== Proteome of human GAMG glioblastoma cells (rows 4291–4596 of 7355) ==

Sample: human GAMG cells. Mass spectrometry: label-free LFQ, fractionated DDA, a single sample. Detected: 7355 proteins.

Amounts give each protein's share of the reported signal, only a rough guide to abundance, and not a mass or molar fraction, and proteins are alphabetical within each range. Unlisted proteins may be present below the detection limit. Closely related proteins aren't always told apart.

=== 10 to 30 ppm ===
AAMDC Mth938 domain-containing protein [Q9H7C9]
ACTR5 Actin-related protein 5 [Q9H9F9]
ACTR8 Actin-related protein 8 [Q9H981]
ADA Adenosine deaminase [P00813]
AGAP3 Arf-GAP with GTPase, ANK repeat and PH domain-containing protein 3 [Q96P47]
AGPAT4 1-acyl-sn-glycerol-3-phosphate acyltransferase delta [Q9NRZ5]
AJUBA LIM domain-containing protein ajuba [Q96IF1]
ALDH3B1 Aldehyde dehydrogenase family 3 member B1 [P43353]
ANAPC4 Anaphase-promoting complex subunit 4 [Q9UJX5]
APOBEC3F single-stranded DNA cytosine deaminase [M4VR43]
APOOL MICOS complex subunit MIC27 [Q6UXV4]
ARHGAP18 Rho GTPase-activating protein 18 [Q8N392]
ARIH2 E3 ubiquitin-protein ligase ARIH2 [O95376]
ARK2N Protein ARK2N [Q96B23]
ARMC8 Armadillo repeat-containing protein 8 [Q8IUR7]
ARMC9 LisH domain-containing protein ARMC9 [Q7Z3E5]
ASF1A Histone chaperone ASF1A [Q9Y294]
ATG2B Autophagy-related protein 2 homolog B [Q96BY7]
ATPAF2 ATP synthase mitochondrial F1 complex assembly factor 2 [Q8N5M1]
AVEN Cell death regulator Aven [Q9NQS1]
B3KPX5 Asparaginyl-tRNA synthetase
B3KXN9 2-aminoethanethiol dioxygenase
B4GALT5 Beta-1,4-galactosyltransferase 5 [O43286]
B4GALT7 Beta-1,4-galactosyltransferase 7 [Q9UBV7]
BCR Breakpoint cluster region protein [P11274]
BECN1 Beclin-1 [Q14457]
BRAP BRCA1-associated protein [Q7Z569]
BRI3BP BRI3-binding protein [Q8WY22]
C11orf98 Uncharacterized protein C11orf98 [E9PRG8]
C19orf53 Leydig cell tumor 10 kDa protein homolog [Q9UNZ5]
C6orf120 UPF0669 protein C6orf120 [Q7Z4R8]
CAMLG Guided entry of tail-anchored proteins factor CAMLG [P49069]
CANT1 Soluble calcium-activated nucleotidase 1 [Q8WVQ1]
CASP4 Caspase-4 [P49662]
CASP7 Caspase-7 [P55210]
CBX8 Chromobox protein homolog 8 [Q9HC52]
CCDC178 Coiled-coil domain-containing protein 178 [Q5BJE1]
CCDC90B Coiled-coil domain-containing protein 90B, mitochondrial [Q9GZT6]
CCDC97 Coiled-coil domain-containing protein 97 [Q96F63]
CCM2 Cerebral cavernous malformations 2 protein [Q9BSQ5]
CCNT1 Cyclin-T1 [O60563]
CD109 CD109 antigen [Q6YHK3]
CD46 Membrane cofactor protein [P15529]
CD74 HLA class II histocompatibility antigen gamma chain [P04233]
CD81 CD81 antigen [P60033]
CDC42EP3 Cdc42 effector protein 3 [Q9UKI2]
CDCA2 Cell division cycle-associated protein 2 [Q69YH5]
CDCA5 Sororin [Q96FF9]
CDK17 Cyclin-dependent kinase 17 [Q00537]
CETN3 Centrin-3 [O15182]
CGAS Cyclic GMP-AMP synthase [Q8N884]
CHMP2B Charged multivesicular body protein 2b [Q9UQN3]
CHRAC1 Chromatin accessibility complex protein 1 [Q9NRG0]
CKAP2 Cytoskeleton-associated protein 2 [Q8WWK9]
CMC2 COX assembly mitochondrial protein 2 homolog [Q9NRP2]
CNOT11 CCR4-NOT transcription complex subunit 11 [Q9UKZ1]
CNRIP1 CB1 cannabinoid receptor-interacting protein 1 [Q96F85]
CNTNAP3 Contactin-associated protein-like 3 [Q9BZ76]
COL12A1 Collagen alpha-1(XII) chain [Q99715]
COL4A2 Collagen alpha-2(IV) chain [P08572]
COL5A1 Collagen alpha-1(V) chain [P20908]
COPRS Coordinator of PRMT5 and differentiation stimulator [Q9NQ92]
COQ6 Ubiquinone biosynthesis monooxygenase COQ6, mitochondrial [Q9Y2Z9]
COX11 Cytochrome c oxidase assembly protein COX11, mitochondrial [Q9Y6N1]
COX6A1 Cytochrome c oxidase subunit 6A1, mitochondrial [P12074]
CUL7 Cullin-7 [Q14999]
CUSTOS Protein CUSTOS [Q96C57]
CYB5R4 Cytochrome b5 reductase 4 [Q7L1T6]
CYBC1 Cytochrome b-245 chaperone 1 [Q9BQA9]
CYBRD1 Plasma membrane ascorbate-dependent reductase CYBRD1 [Q53TN4]
CYP4F11 Cytochrome P450 4F11 [Q9HBI6]
DCAF16 DDB1- and CUL4-associated factor 16 [Q9NXF7]
DCAKD Dephospho-CoA kinase domain-containing protein [Q8WVC6]
DDHD2 Triacylglycerol hydrolase DDHD2 [O94830]
DERL2 Derlin-2 [Q9GZP9]
DGAT1 Diacylglycerol O-acyltransferase 1 [O75907]
DMXL1 DmX-like protein 1 [Q9Y485]
DMXL2 DmX-like protein 2 [Q8TDJ6]
DOK1 Docking protein 1 [Q99704]
DPP8 Dipeptidyl peptidase 8 [Q6V1X1]
DSN1 Kinetochore-associated protein DSN1 homolog [Q9H410]
DYRK1A Dual specificity tyrosine-phosphorylation-regulated kinase 1A [Q13627]
DYSF Dysferlin [O75923]
ECSIT Evolutionarily conserved signaling intermediate in Toll pathway, mitochondrial [Q9BQ95]
EDEM3 ER degradation-enhancing alpha-mannosidase-like protein 3 [Q9BZQ6]
EMC4 ER membrane protein complex subunit 4 [Q5J8M3]
EPHB4 Ephrin type-B receptor 4 [P54760]
ERCC4 DNA repair endonuclease XPF [Q92889]
EXD2 Exonuclease 3'-5' domain-containing protein 2 [Q9NVH0]
EXT2 Exostosin-2 [Q93063]
F8A1 40-kDa huntingtin-associated protein [P23610]
FADD FAS-associated death domain protein [Q13158]
FAM107B Protein FAM107B [Q9H098]
FBXO30 F-box only protein 30 [Q8TB52]
FIBP Acidic fibroblast growth factor intracellular-binding protein [O43427]
FIS1 Mitochondrial fission 1 protein [Q9Y3D6]
FKBP14 Peptidyl-prolyl cis-trans isomerase FKBP14 [Q9NWM8]
FLAD1 FAD synthase [Q8NFF5]
GCA Grancalcin [P28676]
GGA1 ADP-ribosylation factor-binding protein GGA1 [Q9UJY5]
GLTP Glycolipid transfer protein [Q9NZD2]
GNA12 Guanine nucleotide-binding protein subunit alpha-12 [Q03113]
GNAI1 Guanine nucleotide-binding protein G(i) subunit alpha-1 [P63096]
GNG2 Guanine nucleotide-binding protein G(I)/G(S)/G(O) subunit gamma-2 [P59768]
GPATCH4 G patch domain-containing protein 4 [Q5T3I0]
GPX4 Phospholipid hydroperoxide glutathione peroxidase GPX4 [P36969]
GTSE1 G2 and S phase-expressed protein 1 [Q9NYZ3]
HACL1 2-hydroxyacyl-CoA lyase 1 [Q9UJ83]
HAUS1 HAUS augmin-like complex subunit 1 [Q96CS2]
HAUS4 HAUS augmin-like complex subunit 4 [Q9H6D7]
HAUS5 HAUS augmin-like complex subunit 5 [O94927]
HDAC8 Histone deacetylase 8 [Q9BY41]
HEATR5B HEAT repeat-containing protein 5B [Q9P2D3]
HEL-176 Epididymis luminal protein 176 [V9HVZ7]
HIRIP3 HIRA-interacting protein 3 [Q9BW71]
HLA-E HLA class I histocompatibility antigen, alpha chain E [P13747]
HMGN2 Non-histone chromosomal protein HMG-17 [P05204]
HSD17B11 Estradiol 17-beta-dehydrogenase 11 [Q8NBQ5]
HSF1 Heat shock factor protein 1 [Q00613]
IFT122 Intraflagellar transport protein 122 homolog [Q9HBG6]
IFT22 Intraflagellar transport protein 22 homolog [Q9H7X7]
INPP5K Inositol polyphosphate 5-phosphatase K [Q9BT40]
INTS10 Integrator complex subunit 10 [Q9NVR2]
INTS14 Integrator complex subunit 14 [Q96SY0]
INTS5 Integrator complex subunit 5 [Q6P9B9]
ITPRIP Inositol 1,4,5-trisphosphate receptor-interacting protein [Q8IWB1]
JUND Transcription factor JunD [P17535]
KCMF1 E3 ubiquitin-protein ligase KCMF1 [Q9P0J7]
KCT2 Keratinocyte-associated transmembrane protein 2 [Q8NC54]
KCTD12 BTB/POZ domain-containing protein KCTD12 [Q96CX2]
KIAA0319L Dyslexia-associated protein KIAA0319-like protein [Q8IZA0]
KIDINS220 Kinase D-interacting substrate of 220 kDa [Q9ULH0]
KIF15 Kinesin-like protein KIF15 [Q9NS87]
KIF5C Kinesin heavy chain isoform 5C [O60282]
KLHL11 Kelch-like protein 11 [Q9NVR0]
KLHL4 Kelch-like protein 4 [Q9C0H6]
LAMTOR4 Ragulator complex protein LAMTOR4 [Q0VGL1]
LIMK1 LIM domain kinase 1 [P53667]
LPCAT3 Lysophospholipid acyltransferase 5 [Q6P1A2]
LRRC8E Volume-regulated anion channel subunit LRRC8E [Q6NSJ5]
LYSMD2 LysM and putative peptidoglycan-binding domain-containing protein 2 [Q8IV50]
MAEA E3 ubiquitin-protein transferase MAEA [Q7L5Y9]
MAGEA10 Melanoma-associated antigen 10 [P43363]
MAGEA3 Melanoma-associated antigen 3 [P43357]
MAN1A1 Mannosyl-oligosaccharide 1,2-alpha-mannosidase IA [P33908]
MAN2B1 Lysosomal alpha-mannosidase [O00754]
MAP1A Microtubule-associated protein 1A [P78559]
MAP4K3 Mitogen-activated protein kinase kinase kinase kinase 3 [Q8IVH8]
MAP9 Microtubule-associated protein 9 [Q49MG5]
MED8 Mediator of RNA polymerase II transcription subunit 8 [Q96G25]
MFN1 Mitofusin-1 [Q8IWA4]
MGLL Monoglyceride lipase [Q99685]
MGRN1 E3 ubiquitin-protein ligase MGRN1 [O60291]
MIF4GD MIF4G domain-containing protein [A9UHW6]
MIS12 Protein MIS12 homolog [Q9H081]
MITD1 MIT domain-containing protein 1 [Q8WV92]
MKKS Alternative protein MKKS [Q9HB66]
MME Neprilysin [P08473]
MMP24OS Protein MMP24OS [A0A0U1RRL7]
MPG DNA-3-methyladenine glycosylase [P29372]
MRPL10 Large ribosomal subunit protein uL10m [Q7Z7H8]
MRPL33 Large ribosomal subunit protein bL33m [O75394]
MRPS11 Small ribosomal subunit protein uS11m [P82912]
MTIF2 Translation initiation factor IF-2, mitochondrial [P46199]
MTMR9 Myotubularin-related protein 9 [Q96QG7]
MVB12A Multivesicular body subunit 12A [Q96EY5]
MYPN Myopalladin [Q86TC9]
MZT1 Mitotic-spindle organizing protein 1 [Q08AG7]
NAV1 Neuron navigator 1 [Q8NEY1]
NCOR1 Nuclear receptor corepressor 1 [O75376]
NDFIP1 NEDD4 family-interacting protein 1 [Q9BT67]
NDUFB7 NADH dehydrogenase [ubiquinone] 1 beta subcomplex subunit 7 [P17568]
NDUFS7 NADH dehydrogenase [ubiquinone] iron-sulfur protein 7, mitochondrial [O75251]
NFIX Nuclear factor 1 X-type [Q14938]
NFKBIB NF-kappa-B inhibitor beta [Q15653]
NISCH Nischarin [Q9Y2I1]
NOP10 H/ACA ribonucleoprotein complex subunit 3 [Q9NPE3]
NPC2 NPC intracellular cholesterol transporter 2 [P61916]
NSMCE3 Non-structural maintenance of chromosomes element 3 homolog [Q96MG7]
NT5C3B 7-methylguanosine phosphate-specific 5'-nucleotidase [Q969T7]
NUDT2 Bis(5'-nucleosyl)-tetraphosphatase [asymmetrical] [P50583]
OXR1 Oxidation resistance protein 1 [Q8N573]
PAK1 Serine/threonine-protein kinase PAK 1 [Q13153]
PARD6B Partitioning defective 6 homolog beta [Q9BYG5]
PATZ1 POZ-, AT hook-, and zinc finger-containing protein 1 [Q9HBE1]
PCDHGA11 Protocadherin gamma-A11 [Q9Y5H2]
PDCD2L Programmed cell death protein 2-like [Q9BRP1]
PDCD4 Programmed cell death protein 4 [Q53EL6]
PDXP Chronophin [Q96GD0]
PEX2 Peroxisome biogenesis factor 2 [P28328]
PEX5 Peroxisomal targeting signal 1 receptor [P50542]
PFKFB2 6-phosphofructo-2-kinase/fructose-2,6-bisphosphatase 2 [O60825]
PGGT1B Geranylgeranyl transferase type-1 subunit beta [P53609]
PIP5K1A Phosphatidylinositol 4-phosphate 5-kinase type-1 alpha [Q99755]
PLAU Urokinase-type plasminogen activator [P00749]
PLCD3 1-phosphatidylinositol 4,5-bisphosphate phosphodiesterase delta-3 [Q8N3E9]
PMM1 Phosphomannomutase 1 [Q92871]
POLD3 DNA polymerase delta subunit 3 [Q15054]
POLE4 DNA polymerase epsilon subunit 4 [Q9NR33]
POLR3F DNA-directed RNA polymerase III subunit RPC6 [Q9H1D9]
PPP2R3A Serine/threonine-protein phosphatase 2A regulatory subunit B'' subunit alpha [Q06190]
PPP2R5C Serine/threonine-protein phosphatase 2A 56 kDa regulatory subunit gamma isoform [Q13362]
PRKAR1B cAMP-dependent protein kinase type I-beta regulatory subunit [P31321]
PRMT7 Protein arginine N-methyltransferase 7 [Q9NVM4]
PSD3 PH and SEC7 domain-containing protein 3 [Q9NYI0]
PSMG4 Proteasome assembly chaperone 4 [Q5JS54]
PTDSS2 Phosphatidylserine synthase 2 [Q9BVG9]
PTGR2 Prostaglandin reductase 2 [Q8N8N7]
PTPRA Receptor-type tyrosine-protein phosphatase alpha [P18433]
PTRH1 Peptidyl-tRNA hydrolase [Q86Y79]
Q6ZNF7 cDNA FLJ16146 fis, clone BRAMY2040159, highly similar to Homo sapiens MRIP-1 mRNA
RAB27A Ras-related protein Rab-27A [P51159]
RBBP9 Serine hydrolase RBBP9 [O75884]
RBPJ Recombining binding protein suppressor of hairless [Q06330]
RCN3 Reticulocalbin-3 [Q96D15]
RDH13 Retinol dehydrogenase 13 [Q8NBN7]
RELL1 RELT-like protein 1 [Q8IUW5]
RFX1 MHC class II regulatory factor RFX1 [P22670]
RIDA 2-iminobutanoate/2-iminopropanoate deaminase [P52758]
RNF14 E3 ubiquitin-protein ligase RNF14 [Q9UBS8]
RNF149 E3 ubiquitin-protein ligase RNF149 [Q8NC42]
RNF5 E3 ubiquitin-protein ligase RNF5 [Q99942]
RP2 Protein XRP2 [O75695]
RPAP2 Putative RNA polymerase II subunit B1 CTD phosphatase RPAP2 [Q8IXW5]
RPS6KB2 Ribosomal protein S6 kinase beta-2 [Q9UBS0]
RSRC1 Serine/Arginine-related protein 53 [Q96IZ7]
RUSF1 RUS family member 1 [Q96GQ5]
SAC3D1 SAC3 domain-containing protein 1 [A6NKF1]
SBF1 Myotubularin-related protein 5 [O95248]
SCRN2 Secernin-2 [Q96FV2]
SDE2 Splicing regulator SDE2 [Q6IQ49]
SERPINB8 Serpin B8 [P50452]
SHARPIN Sharpin [Q9H0F6]
SIRT1 NAD-dependent protein deacetylase sirtuin-1 [Q96EB6]
SLC25A25 Mitochondrial adenyl nucleotide antiporter SLC25A25 [Q6KCM7]
SLC33A1 Acetyl-coenzyme A transporter 1 [O00400]
SLC35F6 Solute carrier family 35 member F6 [Q8N357]
SLC38A1 Sodium-coupled neutral amino acid symporter 1 [Q9H2H9]
SLC39A10 Zinc transporter ZIP10 [Q9ULF5]
SLC6A6 Sodium- and chloride-dependent taurine transporter [P31641]
SLC9A6 Sodium/hydrogen exchanger [A0A0D9SGH0]
SLIT1 Slit homolog 1 protein [O75093]
SLU7 Pre-mRNA-splicing factor SLU7 [O95391]
SMAD5 Mothers against decapentaplegic homolog 5 [Q99717]
SMARCAL1 SWI/SNF-related matrix-associated actin-dependent regulator of chromatin subfamily A-like protein 1 [Q9NZC9]
SMIM20 Small integral membrane protein 20 [Q8N5G0]
SNX33 Sorting nexin-33 [Q8WV41]
SP3 Transcription factor Sp3 [Q02447]
SPAG1 [A0A024R9D8]
STEEP1 STING ER exit protein [Q9H5V9]
STK11IP Serine/threonine-protein kinase 11-interacting protein [Q8N1F8]
STK38L Serine/threonine-protein kinase 38-like [Q9Y2H1]
STX18 Syntaxin-18 [Q9P2W9]
SYVN1 E3 ubiquitin-protein ligase synoviolin [Q86TM6]
TAB2 TGF-beta-activated kinase 1 and MAP3K7-binding protein 2 [Q9NYJ8]
TAB3 TGF-beta-activated kinase 1 and MAP3K7-binding protein 3 [Q8N5C8]
TBC1D22A TBC1 domain family member 22A [Q8WUA7]
TEAD1 Transcriptional enhancer factor TEF-1 [P28347]
TERF2 Telomeric repeat-binding factor 2 [Q15554]
TFB1M Dimethyladenosine transferase 1, mitochondrial [Q8WVM0]
THG1L Probable tRNA(His) guanylyltransferase [Q9NWX6]
TIMM17B Mitochondrial import inner membrane translocase subunit Tim17-B [O60830]
TIMM29 Mitochondrial import inner membrane translocase subunit Tim29 [Q9BSF4]
TMED1 Transmembrane emp24 domain-containing protein 1 [Q13445]
TMEM102 Transmembrane protein 102 [Q8N9M5]
TMEM126A Transmembrane protein 126A [Q9H061]
TMEM192 Transmembrane protein 192 [Q8IY95]
TMEM230 Transmembrane protein 230 [Q96A57]
TMEM50A Transmembrane protein 50A [O95807]
TMEM9 Proton-transporting V-type ATPase complex assembly regulator TMEM9 [Q9P0T7]
TMOD1 Tropomodulin-1 [P28289]
TNIP1 TNFAIP3-interacting protein 1 [Q15025]
TNS1 Tensin-1 [Q9HBL0]
TP53BP2 Apoptosis-stimulating of p53 protein 2 [Q13625]
TRABD TraB domain-containing protein [Q9H4I3]
TRAF1 TNF receptor-associated factor 1 [Q13077]
TRAPPC11 Trafficking protein particle complex subunit 11 [Q7Z392]
TRIM24 Transcription intermediary factor 1-alpha [O15164]
TRIM65 E3 ubiquitin-protein ligase TRIM65 [Q6PJ69]
TSC22D1 TSC22 domain family protein 1 [Q15714]
TTC17 Tetratricopeptide repeat protein 17 [Q96AE7]
TTC19 Tetratricopeptide repeat protein 19, mitochondrial [Q6DKK2]
TUBAL3 Tubulin alpha chain-like 3 [A6NHL2]
UBE2G1 Ubiquitin-conjugating enzyme E2 G1 [P62253]
UBE2J1 Ubiquitin-conjugating enzyme E2 J1 [Q9Y385]
UBL7 Ubiquitin-like protein 7 [Q96S82]
ULK1 Serine/threonine-protein kinase ULK1 [O75385]
UNG Uracil-DNA glycosylase [P13051]
USP28 Ubiquitin carboxyl-terminal hydrolase 28 [Q96RU2]
USP32 Ubiquitin carboxyl-terminal hydrolase 32 [Q8NFA0]
USP34 Ubiquitin carboxyl-terminal hydrolase 34 [Q70CQ2]
UXS1 UDP-glucuronic acid decarboxylase 1 [Q8NBZ7]
VKORC1L1 vitamin-K-epoxide reductase (warfarin-sensitive) [A0A3B3ISV4]
WDR62 WD repeat-containing protein 62 [O43379]
WDR91 WD repeat-containing protein 91 [A4D1P6]
XPO4 Exportin-4 [Q9C0E2]
XYLB Xylulose kinase [O75191]
YEATS4 YEATS domain-containing protein 4 [O95619]
ZBTB21 Zinc finger and BTB domain-containing protein 21 [Q9ULJ3]
ZC3H13 Zinc finger CCCH domain-containing protein 13 [Q5T200]
ZDHHC13 Palmitoyltransferase ZDHHC13 [Q8IUH4]
ZFC3H1 Zinc finger C3H1 domain-containing protein [O60293]
ZFP36L2 mRNA decay activator protein ZFP36L2 [P47974]
ZNF574 Zinc finger protein 574 [Q6ZN55]
ZNHIT6 Box C/D snoRNA protein 1 [Q9NWK9]
ZYG11B Protein zyg-11 homolog B [Q9C0D3]